## Catenin delta 1 (CTNND1) in Sus scrofa

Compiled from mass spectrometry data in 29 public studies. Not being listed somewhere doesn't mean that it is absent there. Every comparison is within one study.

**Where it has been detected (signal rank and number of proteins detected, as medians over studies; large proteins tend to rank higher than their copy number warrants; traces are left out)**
- anterior pituitary cells — no. 210 of 6400 (1 study)
- IPEC-J2 cells (Sus scrofa with Salmonella enterica) — no. 160 of 2100 (1 study)
- IPEC-J2 cells — no. 170 of 2000 (1 study)
- pancreatic ductal organoids — no. 340 of 8300 (1 study)
- bladder urothelium — no. 92 of 490 (1 study)
- lung — no. 310 of 4600 (1 study)
- lung lower lobe — no. 290 of 3200 (1 study)
- endometrium — no. 380 of 5100 (1 study)
- lung — no. 360 of 4200 (2 studies, 280 to 440)
- lung upper lobe — no. 300 of 2900 (1 study)
- stomach fundus — no. 290 of 2400 (1 study)
- ileum — no. 450 of 3300 (1 study)
- proximal colon — no. 500 of 3500 (1 study)
- stomach pylorus — no. 490 of 3000 (1 study)
- left ventricle — no. 650 of 5000 (1 study)
- right ventricle — no. 700 of 5000 (1 study)
- pancreas — no. 840 of 6500 (2 studies, 800 to 870)
- duodenum — no. 620 of 3500 (1 study)
- left atrium — no. 760 of 5200 (1 study)
- right atrium — no. 770 of 5200 (1 study)
- cecum — no. 700 of 3500 (1 study)
- kidney — no. 720 of 3300 (1 study)
- distal colon — no. 730 of 3200 (1 study)
- liver — no. 870 of 3700 (2 studies, 760 to 980)
- jejunum — no. 890 of 3500 (1 study)
- caudate nucleus — no. 1100 of 5100 (1 study)
- glomerulus — no. 580 of 1400 (1 study)
- cerebral cortex — no. 1100 of 4600 (1 study)
- pituitary gland — no. 1400 of 6400 (1 study)
- granulosa cells — no. 1100 of 3700 (2 studies, 440 to 1700)
- jejunum (Sus scrofa domesticus with Porcine epidemic diarrhea virus) — no. 710 of 1300 (1 study)
- breast — no. 950 of 2200 (1 study)
- jejunum — no. 760 of 1300 (1 study)
- airway leukocytes — no. 1000 of 2400 (1 study)
- heart left ventricle — no. 1500 of 3500 (1 study)
- vocal fold — no. 980 of 1600 (1 study)
- longissimus dorsi muscle — no. 1900 of 5100 (1 study)
- oocytes — no. 1100 of 1700 (1 study)
- heart — no. 1500 of 2400 (1 study)

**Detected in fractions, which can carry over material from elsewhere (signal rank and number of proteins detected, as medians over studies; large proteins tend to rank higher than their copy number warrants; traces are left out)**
- gastric parietal cells, stimulation-associated vesicles — no. 11 of 2400 (1 study)
- gastric parietal cells, tubulovesicles — no. 39 of 2400 (1 study)

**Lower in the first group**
- longissimus dorsi muscle of large-body Lijiang pigs | 6 months vs 0 months old, large-body Lijiang pigs | 2× (n=3)
- longissimus dorsi muscle of small-body Lijiang pigs | 6 months vs 0 months old, small-body Lijiang pigs | 1.7× (n=3)